== lysS, Lysine--tRNA ligase, Pseudomonas putida ==

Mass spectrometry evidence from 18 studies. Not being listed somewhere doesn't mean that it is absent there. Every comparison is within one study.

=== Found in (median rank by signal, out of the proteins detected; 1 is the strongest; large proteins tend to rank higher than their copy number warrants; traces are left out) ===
• cultured cells  no. 130 of 2000 (17 studies, middle half 110 to 190)

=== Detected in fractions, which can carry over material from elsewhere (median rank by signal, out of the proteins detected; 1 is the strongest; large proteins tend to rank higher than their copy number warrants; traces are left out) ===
• cultured cells, membranes  no. 160 of 2400 (1 study)

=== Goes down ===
• engineered Pseudomonas putida KT2440 strain 2162 cells | gacA deletion vs parent strain | 1.5× (n=4)